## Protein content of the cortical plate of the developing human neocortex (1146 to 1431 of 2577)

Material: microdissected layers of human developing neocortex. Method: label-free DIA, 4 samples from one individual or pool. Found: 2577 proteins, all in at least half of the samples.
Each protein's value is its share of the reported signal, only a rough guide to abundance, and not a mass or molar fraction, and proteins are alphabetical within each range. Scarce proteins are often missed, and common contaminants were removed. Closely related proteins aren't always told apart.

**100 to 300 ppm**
gene_name,description
AAAS,Aladin
ABAT,"4-aminobutyrate aminotransferase, mitochondrial"
ABHD10,"Palmitoyl-protein thioesterase ABHD10, mitochondrial"
ABI2,Abl interactor 2
ACACA,Acetyl-CoA carboxylase 1
ACADM,"Medium-chain specific acyl-CoA dehydrogenase, mitochondrial"
ACO1,Cytoplasmic aconitate hydratase
ACTBL2,Beta-actin-like protein 2
ACTN4,Alpha-actinin-4
AFG3L2,Mitochondrial inner membrane m-AAA protease component AFG3L2
AFP,Alpha-fetoprotein
AGAP3,"Arf-GAP with GTPase, ANK repeat and PH domain-containing protein 3"
AGO2,Protein argonaute-2
AIFM1,"Apoptosis-inducing factor 1, mitochondrial"
AKAP12,A-kinase anchor protein 12
AKAP9,A-kinase anchor protein 9
ALDH3A2,Aldehyde dehydrogenase family 3 member A2
AMER2,APC membrane recruitment protein 2
ANKFY1,Rabankyrin-5
ANP32D,Acidic leucine-rich nuclear phosphoprotein 32 family member D
ANXA6,Annexin A6
ANXA7,Annexin A7
ARCN1,Coatomer subunit delta
ARFGAP2,ADP-ribosylation factor GTPase-activating protein 2
ARG1,Arginase-1
ARRB1,Beta-arrestin-1
ASAH1,Acid ceramidase
ATP1A2,Sodium/potassium-transporting ATPase subunit alpha-2
ATP1B3,Sodium/potassium-transporting ATPase subunit beta-3
ATP5ME,"ATP synthase F(0) complex subunit e, mitochondrial"
ATP6V1B1,"V-type proton ATPase subunit B, kidney isoform"
CAB39,Calcium-binding protein 39
CACYBP,Calcyclin-binding protein
CADM4,Cell adhesion molecule 4
CAMK1D,Calcium/calmodulin-dependent protein kinase type 1D
CAMK2D,Calcium/calmodulin-dependent protein kinase type II subunit delta
CAP1,Adenylyl cyclase-associated protein 1
CAPZA1,F-actin-capping protein subunit alpha-1
CASP3,Caspase-3
CBR3,Carbonyl reductase [NADPH] 3
CBS,Cystathionine beta-synthase
CBX8,Chromobox protein homolog 8
CCDC50,Coiled-coil domain-containing protein 50
CD2BP2,CD2 antigen cytoplasmic tail-binding protein 2
CDC37,Hsp90 co-chaperone Cdc37
CDC42,Cell division control protein 42 homolog
CDK11A,Cyclin-dependent kinase 11A
CDK5,Cyclin-dependent kinase 5
CHAMP1,Chromosome alignment-maintaining phosphoprotein 1
CHLSN,Protein cholesin
CHMP1B,Charged multivesicular body protein 1b
CIAPIN1,Anamorsin
CLIC4,Chloride intracellular channel protein 4
CNP,"2',3'-cyclic-nucleotide 3'-phosphodiesterase"
COPG1,Coatomer subunit gamma-1
COPS2,COP9 signalosome complex subunit 2
COPS4,COP9 signalosome complex subunit 4
COPS5,COP9 signalosome complex subunit 5
COTL1,Coactosin-like protein
CPSF3,Cleavage and polyadenylation specificity factor subunit 3
CREB1,Cyclic AMP-responsive element-binding protein 1
CRNKL1,Crooked neck-like protein 1
CSNK1E,Casein kinase I isoform epsilon
CSNK2A2,Casein kinase II subunit alpha'
CSTF1,Cleavage stimulation factor subunit 1
CSTF3,Cleavage stimulation factor subunit 3
CTNNA2,Catenin alpha-2
CTTN,Src substrate cortactin
CUL4B,Cullin-4B
CYC1,"Cytochrome c1, heme protein, mitochondrial"
CYP51A1,Lanosterol 14-alpha demethylase
DAD1,Dolichyl-diphosphooligosaccharide--protein glycosyltransferase subunit DAD1
DCC,Netrin receptor DCC
DCTN4,Dynactin subunit 4
DDX19B,ATP-dependent RNA helicase DDX19B
DNAJA1,DnaJ homolog subfamily A member 1
DNAJA2,DnaJ homolog subfamily A member 2
DNAJB6,DnaJ homolog subfamily B member 6
DNAJC9,DnaJ homolog subfamily C member 9
DOCK7,Dedicator of cytokinesis protein 7
DRG1,Developmentally-regulated GTP-binding protein 1
DYNC1I2,Cytoplasmic dynein 1 intermediate chain 2
DYNC1LI2,Cytoplasmic dynein 1 light intermediate chain 2
ECI1,"Enoyl-CoA delta isomerase 1, mitochondrial"
EHMT2,Histone-lysine N-methyltransferase EHMT2
EIF2A,Eukaryotic translation initiation factor 2A
EIF2S2,Eukaryotic translation initiation factor 2 subunit 2
EIF3E,Eukaryotic translation initiation factor 3 subunit E
EIF5B,Eukaryotic translation initiation factor 5B
ELAC2,Zinc phosphodiesterase ELAC protein 2
ELAVL4,ELAV-like protein 4
EML4,Echinoderm microtubule-associated protein-like 4
EPB41L1,Band 4.1-like protein 1
EPS15L1,Epidermal growth factor receptor substrate 15-like 1
ERO1A,ERO1-like protein alpha
ERP29,Endoplasmic reticulum resident protein 29
EVC,EvC complex member EVC
EXOSC6,Exosome complex component MTR3
FDFT1,Squalene synthase
FEN1,Flap endonuclease 1
FLNA,Filamin-A
FMNL2,Formin-like protein 2
FMR1,Fragile X messenger ribonucleoprotein 1
FOXK1,Forkhead box protein K1
FUBP3,Far upstream element-binding protein 3
FXR2,RNA-binding protein FXR2
GALNT2,Polypeptide N-acetylgalactosaminyltransferase 2
GAP43,Neuromodulin
GCN1,Stalled ribosome sensor GCN1
GFAP,Glial fibrillary acidic protein
GLYR1,Cytokine-like nuclear factor N-PAC
GMFB,Glia maturation factor beta
GNA11,Guanine nucleotide-binding protein subunit alpha-11
GNL1,Guanine nucleotide-binding protein-like 1
GOT1,"Aspartate aminotransferase, cytoplasmic"
GPHN,Gephyrin
GPSM1,G-protein-signaling modulator 1
GPX1,Glutathione peroxidase 1
GPX4,Phospholipid hydroperoxide glutathione peroxidase GPX4
GSPT1,Eukaryotic peptide chain release factor GTP-binding subunit ERF3A
GSS,Glutathione synthetase
GTF2F2,General transcription factor IIF subunit 2
GTF2IRD2,General transcription factor II-I repeat domain-containing protein 2A
GTF3C1,General transcription factor 3C polypeptide 1
GTPBP1,GTP-binding protein 1
H2BC1,Histone H2B type 1-A
HADHA,"Trifunctional enzyme subunit alpha, mitochondrial"
HDLBP,Vigilin
HK3,Hexokinase-3
HMG20A,High mobility group protein 20A
HPF1,Histone PARylation factor 1
HPRT1,Hypoxanthine-guanine phosphoribosyltransferase
HSP90AB2P,Putative heat shock protein HSP 90-beta 2
HTATSF1,17S U2 SnRNP complex component HTATSF1
ISY1,Pre-mRNA-splicing factor ISY1 homolog
ISYNA1,Inositol-3-phosphate synthase 1
IWS1,Protein IWS1 homolog
KRAS,GTPase KRas
KTN1,Kinectin
LIMCH1,LIM and calponin homology domains-containing protein 1
LPCAT1,Lysophosphatidylcholine acyltransferase 1
LRP1,Prolow-density lipoprotein receptor-related protein 1
LSM4,U6 snRNA-associated Sm-like protein LSm4
MAP1A,Microtubule-associated protein 1A
MAP1LC3A,Microtubule-associated protein 1 light chain 3 alpha
MAPK10,Mitogen-activated protein kinase 10
MAPRE2,Microtubule-associated protein RP/EB family member 2
MARCKSL1,MARCKS-related protein
MARK1,Serine/threonine-protein kinase MARK1
MESD,LRP chaperone MESD
MORC2,ATPase MORC2
MRTO4,mRNA turnover protein 4 homolog
MYL12A,Myosin regulatory light chain 12A
NAA15,"N-alpha-acetyltransferase 15, NatA auxiliary subunit"
NAT10,RNA cytidine acetyltransferase
NCBP2,Nuclear cap-binding protein subunit 2
NCK2,Cytoplasmic protein NCK2
NDUFA11,NADH dehydrogenase [ubiquinone] 1 alpha subcomplex subunit 11
NDUFA2,NADH dehydrogenase [ubiquinone] 1 alpha subcomplex subunit 2
NDUFA9,"NADH dehydrogenase [ubiquinone] 1 alpha subcomplex subunit 9, mitochondrial"
NDUFB10,NADH dehydrogenase [ubiquinone] 1 beta subcomplex subunit 10
NDUFB9,NADH dehydrogenase [ubiquinone] 1 beta subcomplex subunit 9
NDUFS7,"NADH dehydrogenase [ubiquinone] iron-sulfur protein 7, mitochondrial"
NEDD4L,E3 ubiquitin-protein ligase NEDD4-like
NIPSNAP3A,Protein NipSnap homolog 3A
NIT1,Deaminated glutathione amidase
NME1,Nucleoside diphosphate kinase A
NME2,Nucleoside diphosphate kinase B
NME2P1,Putative nucleoside diphosphate kinase
NOMO2,BOS complex subunit NOMO2
NRCAM,Neuronal cell adhesion molecule
NSUN2,RNA cytosine C(5)-methyltransferase NSUN2
NTRK3,NT-3 growth factor receptor
NUDT16L1,Tudor-interacting repair regulator protein
NUP133,Nuclear pore complex protein Nup133
NUP205,Nuclear pore complex protein Nup205
NUP210,Nuclear pore membrane glycoprotein 210
NUP85,Nuclear pore complex protein Nup85
NUP88,Nuclear pore complex protein Nup88
NUP98,Nuclear pore complex protein Nup98-Nup96
NXF1,Nuclear RNA export factor 1
OPA1,"Dynamin-like GTPase OPA1, mitochondrial"
OXCT1,"Succinyl-CoA:3-ketoacid coenzyme A transferase 1, mitochondrial"
PAIP1,Polyadenylate-binding protein-interacting protein 1
PAPOLB,Poly(A) polymerase beta
PBRM1,Protein polybromo-1
PDAP1,28 kDa heat- and acid-stable phosphoprotein
PDCD5,Programmed cell death protein 5
PDE1A,"Dual specificity calcium/calmodulin-dependent 3',5'-cyclic nucleotide phosphodiesterase 1A"
PGAM5,"Serine/threonine-protein phosphatase PGAM5, mitochondrial"
PGM2,Phosphopentomutase
PHF5A,PHD finger-like domain-containing protein 5A
PHIP,PH-interacting protein
PITPNA,Phosphatidylinositol transfer protein alpha isoform
PLCG1,"1-phosphatidylinositol 4,5-bisphosphate phosphodiesterase gamma-1"
PLRG1,Pleiotropic regulator 1
POLR2C,DNA-directed RNA polymerase II subunit RPB3
POTEE,POTE ankyrin domain family member E
PPIL1,Peptidyl-prolyl cis-trans isomerase-like 1
PPM1A,Protein phosphatase 1A
PPP2R5E,Serine/threonine-protein phosphatase 2A 56 kDa regulatory subunit epsilon isoform
PPP4C,Serine/threonine-protein phosphatase 4 catalytic subunit
PPP5C,Serine/threonine-protein phosphatase 5
PPP6C,Serine/threonine-protein phosphatase 6 catalytic subunit
PRDX4,Peroxiredoxin-4
PREP,Prolyl endopeptidase
PRKAA1,5'-AMP-activated protein kinase catalytic subunit alpha-1
PRKAR1A,cAMP-dependent protein kinase type I-alpha regulatory subunit
PRPF31,U4/U6 small nuclear ribonucleoprotein Prp31
PRPF4,U4/U6 small nuclear ribonucleoprotein Prp4
PRPH,Peripherin
PRRC1,Protein PRRC1
PSMD5,26S proteasome non-ATPase regulatory subunit 5
PTPN11,Tyrosine-protein phosphatase non-receptor type 11
RAB21,Ras-related protein Rab-21
RAB4B,Ras-related protein Rab-4B
RAB6A,Ras-related protein Rab-6A
RAB8B,Ras-related protein Rab-8B
RAD21,Double-strand-break repair protein rad21 homolog
RANBP2,E3 SUMO-protein ligase RanBP2
RAP1GDS1,Rap1 GTPase-GDP dissociation stimulator 1
RBM26,RNA-binding protein 26
RBM42,RNA-binding protein 42
RECQL,ATP-dependent DNA helicase Q1
RFC4,Replication factor C subunit 4
RHOA,Transforming protein RhoA
RHOC,Rho-related GTP-binding protein RhoC
RHOT1,Mitochondrial Rho GTPase 1
RNF2,E3 ubiquitin-protein ligase RING2
RPP30,Ribonuclease P protein subunit p30
RPRD1A,Regulation of nuclear pre-mRNA domain-containing protein 1A
RPS6KA5,Ribosomal protein S6 kinase alpha-5
RTCA,RNA 3'-terminal phosphate cyclase
SCFD1,Sec1 family domain-containing protein 1
SF3B6,Splicing factor 3B subunit 6
SH3GL1,Endophilin-A2
SKIC8,Superkiller complex protein 8
SKP1,S-phase kinase-associated protein 1
SLIRP,"SRA stem-loop-interacting RNA-binding protein, mitochondrial"
SPCS2,Signal peptidase complex subunit 2
SPIN1,Spindlin-1
SRGAP2B,SLIT-ROBO Rho GTPase-activating protein 2B
SRI,Sorcin
SSR1,Translocon-associated protein subunit alpha
STAU1,Double-stranded RNA-binding protein Staufen homolog 1
STAU2,Double-stranded RNA-binding protein Staufen homolog 2
SUMO1,Small ubiquitin-related modifier 1
TBCC,Tubulin-specific chaperone C
TBCD,Tubulin-specific chaperone D
TBPL1,TATA box-binding protein-like 1
TCEA1,Transcription elongation factor A protein 1
TERF2,Telomeric repeat-binding factor 2
TERF2IP,Telomeric repeat-binding factor 2-interacting protein 1
TEX10,Testis-expressed protein 10
THOC1,THO complex subunit 1
THOC6,THO complex subunit 6
THUMPD1,THUMP domain-containing protein 1
TM9SF4,Transmembrane 9 superfamily member 4
TMED2,Transmembrane emp24 domain-containing protein 2
TMEM43,Transmembrane protein 43
TMSB10,Thymosin beta-10
TNIK,TRAF2 and NCK-interacting protein kinase
TNPO3,Transportin-3
TPM4,Tropomyosin alpha-4 chain
TRIM24,Transcription intermediary factor 1-alpha
TRRAP,Transformation/transcription domain-associated protein
UBE2V1,Ubiquitin-conjugating enzyme E2 variant 1
UBR4,E3 ubiquitin-protein ligase UBR4
UGDH,UDP-glucose 6-dehydrogenase
UGP2,UTP--glucose-1-phosphate uridylyltransferase
UNK,RING finger protein unkempt homolog
USP9X,Ubiquitin carboxyl-terminal hydrolase 9X
VPS16,Vacuolar protein sorting-associated protein 16 homolog
VPS26A,Vacuolar protein sorting-associated protein 26A
VPS29,Vacuolar protein sorting-associated protein 29
VPS45,Vacuolar protein sorting-associated protein 45
VPS4A,Vacuolar protein sorting-associated protein 4A
WDR13,WD repeat-containing protein 13
WDR47,WD repeat-containing protein 47
WRNIP1,ATPase WRNIP1
XRCC1,DNA repair protein XRCC1
YTHDF2,YTH domain-containing family protein 2
ZEB2,Zinc finger E-box-binding homeobox 2
ZNF22,Zinc finger protein 22
ZNF428,Zinc finger protein 428
ZNF462,Zinc finger protein 462